# V5HXI6, Putative nucleolar and coiled-body phosphoprotein 1 in Ixodes ricinus

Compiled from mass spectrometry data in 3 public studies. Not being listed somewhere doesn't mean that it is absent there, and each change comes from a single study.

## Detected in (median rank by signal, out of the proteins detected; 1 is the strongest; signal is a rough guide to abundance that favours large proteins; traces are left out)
midgut	no. 330 of 820 (3 studies, 190 to 400)

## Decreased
fully fed vs unfed — midgut of Ixodes ricinus nymphs — quantified only in unfed (n=3)
3 days of feeding vs unfed — midgut of adult female Ixodes ricinus ticks — 2.4x (n=3)